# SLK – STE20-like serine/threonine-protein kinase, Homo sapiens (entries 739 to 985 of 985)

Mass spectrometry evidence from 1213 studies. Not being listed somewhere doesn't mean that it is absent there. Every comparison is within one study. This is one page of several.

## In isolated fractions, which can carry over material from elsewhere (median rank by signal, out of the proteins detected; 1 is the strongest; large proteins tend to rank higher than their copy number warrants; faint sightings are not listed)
H1975 cells, culture medium — #250 of 1200 (1 study)
MDA-MB-231 cells, sheddome supernatant — #340 of 2100 (1 study)
MCF10A cells, extracellular vesicles — #350 of 2100 (1 study)
urine, extracellular vesicles — #280 of 1200 (2 studies, 230 to 330)
K562 cells, lysosomal insoluble fraction — #500 of 3600 (1 study)
RPE1 cells, DNA-protein cross-links — #430 of 2200 (1 study)
MCF-7 cells, extracellular vesicles — #410 of 2000 (2 studies, 220 to 600)
cerebral cortex, synaptoneurosomes — #680 of 5400 (1 study)
saliva, extracellular vesicles — #310 of 1100 (1 study)
pancreatic cancer cell lines, culture medium — #610 of 4100 (1 study)
HEK293 cells, soluble fraction — #630 of 4300 (1 study)
HNSCC cell lines, culture medium — #540 of 3000 (1 study)
HEK293 cells, culture medium — #500 of 2500 (1 study)
HEK293T cells, microsomes — #890 of 6400 (1 study)
amniotic fluid, extracellular vesicles — #730 of 4100 (2 studies, 410 to 1000)
cancer-associated fibroblasts, culture medium — #740 of 4100 (1 study)
HEK293T cells, FUS droplets — #560 of 2400 (1 study)
Caco-2 cells, extracellular vesicles — #500 of 1700 (1 study)
lung cancer cell lines, culture medium — #780 of 4100 (1 study)
MDA-MB-231 cells, culture medium — #680 of 3000 (1 study)
colorectal cancer cell lines, culture medium — #800 of 4100 (1 study)
MIA PaCa-2 cells, culture medium — #640 of 2600 (2 studies, 600 to 680)
brain, sarkosyl-insoluble fraction — #650 of 2500 (1 study)
PANC-1 cells, culture medium — #710 of 2800 (1 study)
MDA-MB-231 cells, extracellular vesicles — #620 of 2100 (1 study)
retinal pigment epithelium, mitochondria-enriched fraction — #880 of 4100 (1 study)
A549 cells, early endosomes (Homo sapiens with Influenza A virus) — #1200 of 7400 (1 study)
fibroblasts, nucleus (Homo sapiens with Murine respirovirus) — #1200 of 6600 (1 study)
iPSC-derived cortical neurons, insoluble fraction — #860 of 3200 (1 study)
fibroblasts, nucleus — #1300 of 6600 (1 study)
MDA-MB-231 cells, cytosol — #1000 of 4200 (1 study)
HEK293F cells, cytoplasm — #1200 of 5700 (1 study)
vascular smooth muscle cells, extracellular vesicles — #1000 of 3900 (1 study)
A549 cells, late endosomes (Homo sapiens with Influenza A virus) — #1400 of 7200 (1 study)
engineered vascular tissue, soluble extract — #1500 of 8100 (1 study)
engineered vascular tissue, ECM-enriched extract (guanidine) — #1600 of 7800 (1 study)
foreskin fibroblasts, cytoplasm — #1700 of 5900 (1 study)

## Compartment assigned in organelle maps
cytosol — U2OS cells, HEK293 cells, SGBS adipocytes, SGBS preadipocytes, THP-1 cells, iNeurons, A549 cells
cytoplasm — MRC-5 cells, liver

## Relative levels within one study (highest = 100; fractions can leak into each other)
BT-549 cells 100, HCC1954 cells 63, SK-BR-3 cells 61, LCC2 cells 58, down to MCF7 cells 45
HCC1419 cells 100, HCC1143 cells 91, CAL-51 cells 76, SUM149PT cells 70, down to BT-20 cells 53
BT-549 cells 100, MDA-MB-231 cells 93, SUM185PE cells 31, MDA-MB-468 cells 24, down to HCC2157 cells 12
liver sinusoidal endothelial cells 100, hepatic stellate cells 59, Kupffer cells 43, hepatocytes 10
foreskin fibroblasts 100, induced pluripotent stem cells 44, embryoid bodies 42
HT-29 cells 100, RKO cells 72, induced pluripotent stem cells 40
foreskin fibroblasts 100, embryoid bodies 68, embryonic stem cells 58
Kasumi-1 cells 100, SKM-1 cells 84, KG-1a cells 80, PLB-985 cells 79, down to MM1 cells 30
RPMI-7951 cells 100, A375 cells 91, SK-MEL-1 cells 80, SH-4 cells 53, down to SK-MEL-3 cells 39
TALL-104 cells 100, CCRF-HSB-2 cells 72, NALM-6 cells 68, COG-LL-394h cells 65, down to TANOUE cells 9
COR-L24 cells 100, TT cells 79, KYSE-270 cells 39, SU.86.86 cells 30
foreskin fibroblasts 100, embryonic stem cells 31
HUVEC 100, iPSC-derived endothelial cells 39, induced pluripotent stem cells 21
fractions of trophectoderm stem cells: extracellular vesicles 100, nanovesicles 22, whole 19
CAL-33 cells 100, HEK293T cells 75, SK-N-AS cells 52, Jurkat cells 32
RPE1 cells 100, HEK293T cells 84, U2OS cells 57, HCT116 cells 42
NCI-H1975 cells 100, A431 cells 77, K562 cells 71, NCI-H2030 cells 65, down to LPS141 cells 44
HPAC cells 100, PANC-1 cells 78, MIA PaCa-2 cells 74, AsPC-1 cells 70, down to Panc 10.05 cells 29
PANC-1 and stellate cell co-culture 100, PANC-1 cells 55, pancreatic stellate cells 12
SK-OV-3 cells 100, CaOV3 cells 71, IGROV1 cells 71, ES-2 cells 69, down to NIH:OVCAR-3 cells 37
bone marrow reticulocytes 100, reticulocytes 55, red blood cells 15
fractions of neural stem cells: cytosol 100, whole 91, nucleus 44
fractions of HEK293T cells: whole 100, microsomes 59, SEC61b-positive ER membrane vesicles 42

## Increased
human A549 lung carcinoma cells; PRDX6 knockdown vs control siRNA: 2.1× (n=3)
human A549 lung carcinoma cells; PRDX6 knockdown vs control siRNA, both with 4 Gy ionizing radiation: 1.6× (n=3)
albumin-depleted amniotic fluid from pregnant women; about 26 weeks vs about 20 weeks of gestation: 1.4× (n=7)
human Calu-3 cells; SARS-CoV-2 infection (24 h) vs mock: 1.6× (n=3)
human cerebral organoids derived from stem cells; day 43 vs day 0 of differentiation: 1.3× (n=4)
human cultured cells; influenza A virus infection vs mock: 1.6× (n=3)
embryoid bodies differentiated from human HS980 embryonic stem cells vs human HS980 embryonic stem cells; embryoid body differentiation vs undifferentiated stem cells: 1.7× (n=3)
extracellular vesicles from human HEK-293T cells; TSPAN2 overexpression vs CD63 overexpression: 1.6× (n=3)
hepatic progenitor cells (day 9 of differentiation) derived from human embryonic stem cells; HNF4A DNA-binding domain deletion vs wild type, at day 9: 1.7× (n=4)
immature hepatocytes (day 16 of differentiation) derived from human embryonic stem cells; HNF4A DNA-binding domain deletion vs wild type, at day 16: 2.2× (n=4)
induced hepatocytes differentiated from human iPSCs in culture vs human induced pluripotent stem cells; induced hepatocytes vs iPSCs, both control: 1.7× (n=5)
human hiPSC-derived Ngn2-induced neurons vs human hiPSCs; Ngn2-induced neurons (18 days) vs hiPSCs: 2.5× (n=2)
H9 human embryonic stem cells differentiating into induced neurons by NGN2 induction; day 2 vs day 0 of neuronal differentiation: 1.5× (n=2)
H9 human embryonic stem cells differentiating into induced neurons by NGN2 induction; day 4 vs day 0 of neuronal differentiation: 1.6× (n=2)
H9 human embryonic stem cells differentiating into induced neurons by NGN2 induction; day 6 vs day 0 of neuronal differentiation: 1.8× (n=2)
H9 human embryonic stem cells differentiating into induced neurons by NGN2 induction; day 8 vs day 0 of neuronal differentiation: 2.3× (n=2); this study has 2 more such comparisons
human iPSC-derived NGN2-induced glial-free excitatory neurons (igNeurons) differentiated from iPSCs; 9 days of differentiation vs undifferentiated iPSCs: 2.9× (n=3)
human iPSC-derived NGN2-induced glial-free excitatory neurons (igNeurons) differentiated from iPSCs; day 40 neurons vs undifferentiated iPSCs: 1.7× (n=3)
human iPSC-derived cells carrying doxycycline-inducible NGN2, cultured feeder-free; day 7 of neuronal induction vs undifferentiated iPSCs: 1.9× (n=3)
human iPSC-derived cells carrying doxycycline-inducible NGN2, cultured feeder-free; day 14 of neuronal induction vs undifferentiated iPSCs: 1.8× (n=3)
human iPSC-derived cardiomyocytes; day 60 vs day 5 of maturation, cTnC D65A mutant: 2.2× (n=3)
human induced pluripotent stem cells differentiated into keratinocytes in culture; day 17 of differentiation vs day 0: 3.7× (n=5)
human KOLF2.1J iPSCs differentiated into neurons in culture; day 3 of neuronal differentiation vs undifferentiated iPSCs: 2.1× (n=5)
human KOLF2.1J iPSCs differentiated into neurons in culture; day 7 of neuronal differentiation vs undifferentiated iPSCs: 2.1× (n=5)
human KOLF2.1J iPSCs differentiated into neurons in culture; day 10 of neuronal differentiation vs undifferentiated iPSCs: 2.3× (n=5)
human KOLF2.1J iPSCs differentiated into neurons in culture; day 14 of neuronal differentiation vs undifferentiated iPSCs: 2.1× (n=5); this study has 2 more such comparisons
human NGN3-inducible iPSC-derived neurons (NGN3m line) differentiated in culture; day 3 vs day 0 of doxycycline-induced NGN3 differentiation: 2.4× (n=3)
human NGN3-inducible iPSC-derived neurons (NGN3m line) differentiated in culture; day 5 vs day 0 of doxycycline-induced NGN3 differentiation: 4.2× (n=3)
human NGN3-inducible iPSC-derived neurons (NGN3m line) differentiated in culture; day 5 vs day 3 of doxycycline-induced NGN3 differentiation: 1.7× (n=3)
human K029A melanoma cells; chronic BRAF-inhibitor resistant vs parental, both DMSO-treated: 1.6× (n=3)
lysosomes isolated by Lyso-IP from human K562 CRISPRi cells (total lysosomal extract); ATP6V1E1 knockdown vs non-targeting control: 1.5× (n=3)
left ventricular myocardial tissue of human adults; aortic valve stenosis vs mitral valve regurgitation: 1.5× (n=17)
RIPA-insoluble protein fraction of human liver tissue; severe alcohol-related hepatitis vs healthy liver: 2.3× (n=11)
RIPA-insoluble protein fraction of human liver tissue; severe alcohol-related hepatitis vs alcohol-related cirrhosis: 2.9× (n=11)
human MCF-7 breast cancer cells; FGF2 (24 h) vs control: 1.7× (n=3)
human MCF-7 breast cancer cells; FGF4 (24 h) vs control: 1.7× (n=3)
human MCF7 breast cancer cells; STARD7 shRNA knockdown vs control shRNA: 1.8× (n=3)
pancreatic cells differentiated in vitro from human embryonic stem cell line HUES8; day 59 duct-like organoids vs day 13 pancreatic progenitors: 1.3× (n=3)
human SH-SY5Y neuroblastoma cells; retinoic acid then retinoic acid plus TPA in 10% FBS for 6 days vs undifferentiated: 1.6× (n=3)
sonicate fluid from arthroplasty components removed at revision surgery from people; periprosthetic joint infection vs non-infectious arthroplasty failure: 2.5× (n=24)
human pluripotent stem cells differentiating into cerebral organoids; 8 days vs 0 min of differentiation: 1.6× (n=4)
human SW1222 colorectal cancer cells; acidic pH 6.4 vs pH 7.4, both in hypoxia: 1.5× (n=3)
culture supernatant of human THP-1 cells; TNF plus cycloheximide (4 h) vs before treatment: 2.7× (n=4)
extracellular vesicles from human U266 multiple myeloma cells vs extracellular vesicles from human MM.1s multiple myeloma cells; U266 EVs vs MM.1s EVs: 9× (n=3)

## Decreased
human 22Rv1 prostate cancer cells vs human RWPE-1 benign prostate epithelial cells; 22Rv1 prostate cancer cells vs benign RWPE-1 cells, both in MEM: 2.3× (n=3)
human A375 melanoma cells; CR-1-31-B (10 nM, 36 h) vs DMSO: 1.6× (n=4)
human bone marrow-derived mesenchymal stromal cells expanded in culture; adipogenic differentiation (14 days) vs undifferentiated: 1.6× (n=5)
human neocortex-derived neuroepithelial stem cell cultures; 30 days of differentiation vs undifferentiated stem cells: 1.8× (n=3)
human neocortex-derived neuroepithelial stem cell cultures; 60 days of differentiation vs undifferentiated stem cells: 3.9× (n=3)
human neocortex-derived neuroepithelial stem cell cultures; 90 days of differentiation vs undifferentiated stem cells: 1.5× (n=3)
human neocortex-derived neuroepithelial stem cell cultures; 120 days of differentiation vs undifferentiated stem cells: 2.4× (n=2)
esophageal biopsies from humans; Barrett's esophagus vs normal esophagus: 2.1× (n=5)
frontal cortex tissue homogenates from human donors; Alzheimer's disease (Braak 4-6) vs non-demented controls (Braak 0-3): 1.5× (n=30)
frontal cortex tissue homogenates from human donors; cerebral amyloid angiopathy vs non-demented controls (Braak 0-3): 1.6× (n=5)
human HCCLM3 hepatocellular carcinoma cells; TGFB1 (10 ng/mL, 48 h) vs untreated: 1.6× (n=3)
human HEK293T cells; cysteine-free medium vs complete medium (24 h): 1.8× (n=4)
human HEK293T cells; MG132 vs DMSO in cysteine-free medium: 1.8× (n=4)
human imBMEP-A immortalized bone marrow erythroid progenitor cells; day 7 vs day 0 of differentiation: 2.8× (n=8)
human induced pluripotent stem cells 201B7 vs human dermal fibroblasts HDF1388 in culture; iPSC 201B7 vs parental dermal fibroblasts: 2.8× (n=3)
infrarenal abdominal aorta tissue from human adults; aneurysm tissue without thrombus vs control aorta: 2.4× (n=5)
human Ff-I01 iPSCs differentiated into hepatocyte-like cells in 2D culture; day 13 of differentiation vs day 0 iPSCs: 1.3× (n=3)
human Ff-I01 iPSCs differentiated into hepatocyte-like cells in 2D culture; day 17 of differentiation vs day 0 iPSCs: 1.7× (n=2)
human K562 chronic myeloid leukemia cells and their imatinib-resistant derivative ImR; imatinib-resistant ImR vs parental K562, both drug-free: 1.3× (n=4)
formalin-fixed paraffin-embedded liver tissue from patients with hepatocellular carcinoma; lymphocyte-rich hepatocellular carcinoma vs adjacent normal tissue: 3.1× (n=13)
human LNCaP prostate cancer cells vs human RWPE-1 benign prostate epithelial cells; LNCaP prostate cancer cells vs benign RWPE-1 cells, both in MEM: 2.8× (n=3)
human LUHMES cells differentiated towards neurons in culture; day 15 of differentiation vs day 0, wild type: 1.7× (n=3)
early-stage non-small cell lung cancer tumours; large cell neuroendocrine carcinoma vs adenocarcinoma: 1.5× (n=10)
human MCF-7 breast cancer cells FACS-sorted from 3D spheroids; co-culture with neural progenitor cells vs spheroids alone: 1.3× (n=4)
WHO grade I meningioma tumour tissue from patients; formalin-fixed paraffin-embedded vs fresh frozen preservation: 1.7× (n=8)
human OE33 oesophageal adenocarcinoma cells; radioresistant OE33R vs parental radiosensitive OE33P: 1.5× (n=4)
human PaTu-8902 pancreatic cancer cells; 500 nM brequinar (7 days) vs DMSO: 1.3× (n=3)
human PC3 prostate cancer cells vs human RWPE-1 benign prostate epithelial cells; PC3 prostate cancer cells vs benign RWPE-1 cells, both in MEM: 2.2× (n=3)
human erythrocytes isolated from peripheral blood vs human circulating reticulocytes isolated from peripheral blood; erythrocytes vs circulating reticulocytes: 3.5× (n=4)
patient-derived SU-DIPGXIII diffuse midline glioma cells; FB23-2 (8 µM, 24 h) vs DMSO: 2.4× (n=3)

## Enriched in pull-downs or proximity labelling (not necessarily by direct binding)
streptavidin pull-downs from human 16HBE bronchial epithelial cells; CAR-BirA BioID vs control construct: 800× (n=4)
streptavidin pull-downs from human cells expressing miniTurbo-OPTN-GFP; biotin labeling vs no biotin, both after bafilomycin A1 pretreatment: 17× (n=4)
streptavidin pull-downs of biotinylated proteins from human HCT116 cells expressing endogenous miniTurbo fusions; TOM20-miniTurbo BioID vs CPT1A-miniTurbo BioID control: 2.2× (n=2)
anti-Strep pull-downs from human HEK293 Flp-In T-REx cells inducibly expressing SH-tagged bait; SH-SZT2 pull-down (starved) vs SH-GFP pull-down: 6.7× (n=6)
streptavidin pull-downs of biotinylated proteins from human HEK293 Flp-In T-REx cells expressing FLAG-TurboID constructs; RNPS1 C-terminal deletion-TurboID vs NLS-TurboID control: quantified only in RNPS1 DelC (n=4)
streptavidin pull-downs of biotinylated proteins from human Flp-In T-REx HEK293 cells; TurboID-SCAPER pull-down vs untagged cells, both with combretastatin A4: 2.9× (n=2)
pull-downs with recombinant K57A-Rlig1 from lysates of human HEK293 Rlig1-knockout cells vs pull-downs with beads alone from lysates of human HEK293 Rlig1-knockout cells; K57A-Rlig1 pull-down vs bead control, unstressed cells: 3.8× (n=3)
pull-downs with recombinant AMP-Rlig1 from lysates of human HEK293 Rlig1-knockout cells vs pull-downs with beads alone from lysates of human HEK293 Rlig1-knockout cells; AMP-Rlig1 pull-down vs bead control, menadione-treated cells: 3.6× (n=3)
streptavidin pull-downs from human HEK293T cells transiently expressing BirA* fusion proteins; HDAC1-BirA* pull-down vs BirA*-NLS: 2.5× (n=3)
XO44 probe pull-downs from human HEK293T cells; XO44 probe pull-down vs no-probe control: quantified only in Probe only (n=2)
BioID2 streptavidin pull-downs from human HEK293T cells; BioID2-LRRK2 pull-down vs BioID2 tag alone: 6.1× (n=9)
RNA-binding protein pull-downs from human Jurkat T cells co-incubated with EVs from RBE cells; EV RNA-tagged pull-down vs control, 3 h co-incubation: quantified only in EV RNA 3 h (n=3)
RNA-binding protein pull-downs from human Jurkat T cells co-incubated with EVs from RBE cells; EV RNA-tagged pull-down vs control, 5 h co-incubation: quantified only in EV RNA 5 h (n=3)
probe-labelled proteins enriched by NeutrAvidin pull-down from human Jurkat cells; probe XO44 (2 µM, 1 h) vs DMSO: 2.5× (n=3)
streptavidin pull-downs of biotinylated proteins from human Jurkat T cells; Kv1.3-TurboID fusion pull-down vs non-TurboID control pull-down: quantified only in Kv1.3-TurboID (n=3)
XO44 probe pull-downs from human MV4-11 cells; XO44 probe vs no-probe vehicle: 2.5× (n=2)
streptavidin pull-downs from human NB4 promyelocytic leukemia cells differentiated with ATRA for 7 days; BirA-KINDLIN3 vs wild type, both with biotin: 3.7× (n=3)
streptavidin pull-downs from human SH-SY5Y cells stably expressing myc-APEX2-CCNF; APEX2-CCNF biotinylation with biotin-phenol vs without biotin-phenol: quantified only in with biotin-phenol (n=3)

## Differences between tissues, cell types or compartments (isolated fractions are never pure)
archival FFPE triple-negative breast cancer tissue, laser-microdissected cellular neighborhoods; immune-enriched vs tumor-enriched cellular neighborhood: 2.4× higher (n=4)
Homo sapiens CD4+ T cells; nucleus vs cytosol, resting cells: 5.4× lower (n=3)
Homo sapiens CD4+ T cells; membrane/organelle fraction vs cytosol, resting cells: 3.2× lower (n=3)
Homo sapiens cultured cells; nucleus vs cytoplasm in mock-infected cells: 11× lower (n=4)
Homo sapiens; embryonic stem cells vs foreskin fibroblasts: 3.2× lower (n=3)
laser-capture microdissected formalin-fixed lung tissue from humans; fibroblastic foci vs IPF alveoli: 2.6× higher (n=12)
Homo sapiens; fibroblasts vs iPSCs: 2.2× higher (n=3)
Homo sapiens; foreskin fibroblasts vs H9 embryonic stem cells: 1.7× higher (n=3)
Homo sapiens; foreskin fibroblasts vs HS980 embryonic stem cells: 1.6× higher (n=3)
Homo sapiens; HCT116 vs HCT15 cells, both with BSA vehicle: 1.7× lower (n=6)
Homo sapiens HEK293F cells; nuclear fraction vs cytoplasmic fraction: 4.2× lower (n=4)
human HEK293T cells expressing cleavable epitope-tagged REEP5; microsomes vs cell lysate: 1.7× lower (n=3)
human HEK293T cells expressing cleavable epitope-tagged SEC61b; microsomes vs cell lysate: 1.7× lower (n=3)
Homo sapiens; hepatic stellate cells vs hepatocytes: 6.1× higher (n=3)
Homo sapiens; HT-29 cells vs iPSCs: 2.4× higher (n=3)
Homo sapiens; Huh-7 Lunet hepatoma cells vs HEK293 cells: 4.8× lower (n=4)
Homo sapiens; HUVECs vs iPSCs: 4.5× higher (n=3)
Homo sapiens; hiPS cells vs HEK293 cells, both carrying inducible KRAB-dCas9: 2.6× lower (n=3)
Homo sapiens iPSC-derived cortical neurons; neurites vs somata, wild-type ZNF804A: 2× higher (n=5)
Homo sapiens; KURAMOCHI vs CAOV3 cells: 1.6× lower (n=6)
Homo sapiens; liver sinusoidal endothelial cells vs hepatocytes: 10× higher (n=3)
extracellular vesicles from human MDA-MB-231 breast cancer cells; MoVes vs small EVs: 1.9× higher (n=3)
human neural stem cells; nucleus vs whole cell input: 1.9× lower (n=4)
human neural stem cells; nucleus vs cytosol: 2.1× lower (n=4)
Homo sapiens; hSYN1::dTomato+ neurons vs SOX2::EGFP+ progenitors at day 90: 1.3× lower (n=3)
Homo sapiens; stroma vs tumor epithelium: 1.6× lower (n=15)
Homo sapiens; RKO cells vs iPSCs: 1.8× higher (n=3)
human SW480 colorectal cancer cells; small extracellular vesicles vs cell lysate: quantified only in SW480 sEV (n=3)
human SW480 colorectal cancer cells; large extracellular vesicles vs cell lysate: quantified only in SW480 lEV (n=3)
human SW620 colorectal cancer cells; small extracellular vesicles vs cell lysate: quantified only in SW620 sEV (n=3)
human SW620 colorectal cancer cells; large extracellular vesicles vs cell lysate: quantified only in SW620 lEV (n=3)
human SW620 colorectal cancer cells; small membrane-bound remnants vs cell lysate: quantified only in SW620 sMB-R (n=3)
Homo sapiens trophectoderm stem cells; extracellular vesicles vs whole cell lysate: 5.3× higher (n=6)

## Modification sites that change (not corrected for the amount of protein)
S1235 phosphorylation (Q9H2G2): human cardiac myocytes (HCM) in culture; 10% serum (10 min) vs untreated: 21× lower (n=4)
S189 phosphorylation (Q9H2G2): human retinal pigment epithelial cells; USP7 inhibitor (2 h) vs untreated: 1.6× lower (n=3)
S189 phosphorylation (Q9H2G2): human retinal pigment epithelial cells; USP7 inhibitor (4 h) vs untreated: 1.7× lower (n=2)
S330 phosphorylation (Q9H2G2): human OVCAR-8 ovarian cancer cells; brigatinib (2.5 µM, 24 h) vs untreated: 1.8× lower (n=3)
S330 phosphorylation (Q9H2G2): human retinal pigment epithelial cells; okadaic acid vs untreated: 2.4× higher (n=3)
S340 phosphorylation (Q9H2G2): human 59M ovarian cancer cells; CT45 siRNA vs control siRNA, untreated: 1.7× higher (n=4)
S340 phosphorylation (Q9H2G2): human A549-ACE2 cells; SARS-CoV-2 infection (24 h) vs mock: 4.2× higher (n=3)
S340 phosphorylation (Q9H2G2): human cardiac myocytes (HCM) in culture; 10% serum (10 min) vs untreated: 6× higher (n=4)
S340 phosphorylation (Q9H2G2): human HaCaT cells; 10% serum (10 min) vs untreated: 3.2× higher (n=4)
S340 phosphorylation (Q9H2G2): human hepatocellular carcinoma cells, phosphopeptide-enriched; glucagon vs vehicle: 2.8× higher (n=4)
S340 phosphorylation (Q9H2G2): human HMEC-1 microvascular endothelial cells; calcium ionophore-derived EVs (30 min) vs PBS: 2× higher (n=3)
S341 phosphorylation (Q9H2G2): human HaCaT cells; 10% serum (10 min) vs untreated: 5.2× lower (n=4)
S344 phosphorylation (Q9H2G2): human 59M ovarian cancer cells; CT45 siRNA vs control siRNA, untreated: 2.3× higher (n=4)
S344 phosphorylation (Q9H2G2): human A549-ACE2 cells; SARS-CoV-2 infection (24 h) vs mock: 2.5× higher (n=3)
S347 phosphorylation (Q9H2G2): human HaCaT cells; 10% serum (10 min) vs untreated: 1.7× higher (n=4)
S348 phosphorylation (Q9H2G2): human 59M ovarian cancer cells; CT45 siRNA vs control siRNA, carboplatin: 1.9× higher (n=4)
S348 phosphorylation (Q9H2G2): human cardiac myocytes (HCM) in culture; 10% serum (10 min) vs untreated: 10× lower (n=4)
S348 phosphorylation (Q9H2G2): human MIA PaCa-2 cells; 10% serum (10 min) vs untreated: 130× lower (n=4)
S348 phosphorylation (Q9H2G2): human PANC-1 pancreatic carcinoma cells; vvDD-IL2 vaccinia virus infection vs mock: 1.5× lower (n=4)
S348 phosphorylation (Q9H2G2): human U251 glioblastoma cells carrying doxycycline-inducible shRNA; DYRK1A knockdown (doxycycline 72 h) vs same cells without doxycycline: 3.6× lower (n=4)
S348 phosphorylation (Q9H2G2): human U251 glioblastoma cells carrying doxycycline-inducible shRNA; DYRK1A shRNA vs scramble control, both with doxycycline for 72 h: 4.1× lower (n=4)
S354 phosphorylation (Q9H2G2): human DLD-1 cells; 10% serum (10 min) vs untreated: 2.7× lower (n=4)
S354 phosphorylation (Q9H2G2): human HaCaT cells; 10% serum (10 min) vs untreated: 8.3× lower (n=4)
S372 phosphorylation (Q9H2G2): human Jurkat T cells; activation for 18 h vs unstimulated: 1.6× lower (n=3)
S372 phosphorylation (Q9H2G2): human retinal pigment epithelial cells; USP7 inhibitor (2 h) vs untreated: 1.6× higher (n=3)
S469 phosphorylation (Q9H2G2): human BT-474 cells; 10% serum (10 min) vs untreated: 8.2× higher (n=4)
S565 phosphorylation (Q9H2G2): human 59M ovarian cancer cells; CT45 siRNA vs control siRNA, untreated: 7.4× higher (n=4)
S565 phosphorylation (Q9H2G2): human cardiac organoids derived from pluripotent stem cells in culture; mavacamten vs DMSO control: quantified only in Mavacamten (n=4)
S565 phosphorylation (Q9H2G2): human OVCAR5 ovarian cancer cells; cisplatin for 24 h vs untreated, V5 control cells: quantified only in V5 untreated (n=4)
S565 phosphorylation (Q9H2G2): human OVCAR5 ovarian cancer cells; cisplatin for 24 h vs untreated, V5-CT45 cells: quantified only in CT45 untreated (n=4)
S571 phosphorylation (Q9H2G2): human MIA PaCa-2 cells; 10% serum (10 min) vs untreated: 3.2× lower (n=4)
S571 phosphorylation (Q9H2G2): human retinal pigment epithelial cells; okadaic acid vs untreated: 1.3× lower (n=3)
S571 phosphorylation (Q9H2G2): differentiated human SGBS adipocytes at day 12; 2 µM rosiglitazone vs solvent control: 3.3× higher (n=4)
S571 phosphorylation (Q9H2G2): differentiated human SGBS adipocytes at day 12 vs human SGBS preadipocytes; differentiated adipocytes (solvent) vs preadipocytes: 4.4× lower (n=4)
S571 phosphorylation (Q9H2G2): human pluripotent stem cells differentiating into cerebral organoids; 8 days vs 0 min of differentiation: 1.7× higher (n=4)
S655 phosphorylation (Q9H2G2): washed blood platelets from healthy adult volunteers; CRP-XL (10 µg/ml, 5 min) vs resting: 1.3× lower (n=5)
S655 phosphorylation (Q9H2G2): human retinal pigment epithelial cells; okadaic acid vs untreated: 2× higher (n=3)
S655 phosphorylation (Q9H2G2): human pluripotent stem cells differentiating into cerebral organoids; 8 days vs 0 min of differentiation: 2× higher (n=4)
S779 phosphorylation (Q9H2G2): human 5637 bladder cancer cells; hypoxia and glucose deprivation vs normoxia and glucose-replete: 3.8× higher (n=3)
S779 phosphorylation (Q9H2G2): human Jurkat T cells; activation for 6 h vs unstimulated: 2.9× lower (n=3)
S779 phosphorylation (Q9H2G2): human OE19 oesophageal adenocarcinoma cells; lapatinib (24 h) vs DMSO: 2× lower (n=3)
S779 phosphorylation (Q9H2G2): human PANC-1 pancreatic carcinoma cells; vvDD-IL2 vaccinia virus infection vs mock: 1.9× higher (n=4)
S779 phosphorylation (Q9H2G2): human retinal pigment epithelial cells; okadaic acid vs untreated: 5.8× higher (n=3)
S779 phosphorylation (Q9H2G2): human RPE-1 retinal pigment epithelial cells; DYRK1A(WT)-SFB overexpression vs parental: 2.8× higher (n=4)
S779 phosphorylation (Q9H2G2): differentiated human SGBS adipocytes at day 12; 2 µM rosiglitazone vs solvent control: 2.1× lower (n=4)
S779 phosphorylation (Q9H2G2): differentiated human SGBS adipocytes at day 12 vs human SGBS preadipocytes; differentiated adipocytes (solvent) vs preadipocytes: 3.4× higher (n=4)
S779 phosphorylation (Q9H2G2): human SH-SY5Y neuroblastoma cells, serum-starved for 4 h; IGF-1 (10 nM, 15 min) vs unstimulated: 1.8× lower (n=6)
S779 phosphorylation (Q9H2G2): human SH-SY5Y neuroblastoma cells, serum-starved for 4 h; 1Ins analog (10 nM, 15 min) vs unstimulated: 1.9× lower (n=6)
S779 phosphorylation (Q9H2G2): human pluripotent stem cells differentiating into cerebral organoids; 4 days vs 0 min of differentiation: 2.4× lower (n=4)
S779 phosphorylation (Q9H2G2): human pluripotent stem cells differentiating into cerebral organoids; 8 days vs 0 min of differentiation: 1.8× lower (n=4)
S779 phosphorylation (Q9H2G2): human T24 bladder cancer cells; hypoxia and glucose deprivation vs normoxia and glucose-replete: 3.5× higher (n=3)
S818 phosphorylation (Q9H2G2): human cardiac myocytes (HCM) in culture; 10% serum (10 min) vs untreated: 2.4× higher (n=4)
T1097 phosphorylation (Q9H2G2): human PANC-1 pancreatic carcinoma cells; vvDD-IL2 vaccinia virus infection vs mock: 1.5× lower (n=4)
T183 phosphorylation (Q9H2G2): human PANC-1 pancreatic carcinoma cells; vvDD-IL2 vaccinia virus infection vs mock: 1.6× lower (n=4)
T506 phosphorylation (Q9H2G2): human BT-474 cells; 10% serum (10 min) vs untreated: 3.7× higher (n=4)
T527 phosphorylation (Q9H2G2): human PANC-1 pancreatic carcinoma cells; vvDD-IL2 vaccinia virus infection vs mock: 2.3× higher (n=4)
T569 phosphorylation (Q9H2G2): human pluripotent stem cells differentiating into cerebral organoids; 8 days vs 0 min of differentiation: 1.4× higher (n=4)
T774 phosphorylation (Q9H2G2): human DLD-1 cells; 10% serum (10 min) vs untreated: 22× higher (n=4)
T785 phosphorylation (Q9H2G2): human ML-1 cells; 10% serum (10 min) vs untreated: 12× lower (n=4)
Y195 phosphorylation (Q9H2G2): human PANC-1 pancreatic carcinoma cells; vvDD-IL2 vaccinia virus infection vs mock: 1.9× lower (n=4)